== NUMBL – PID domain-containing protein in Sus scrofa ==

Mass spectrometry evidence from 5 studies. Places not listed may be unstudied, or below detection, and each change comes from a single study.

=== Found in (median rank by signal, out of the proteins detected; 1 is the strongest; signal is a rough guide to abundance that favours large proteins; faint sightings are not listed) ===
caudate nucleus | rank 1400 of 5100 (1 study)
cerebral cortex | rank 1300 of 4600 (1 study)
lung | rank 1900 of 4600 (1 study)
pituitary gland | rank 2800 of 6400 (1 study)
liver | rank 3700 of 5600 (1 study)
pancreatic ductal organoids | rank 4500 of 8300 (1 study)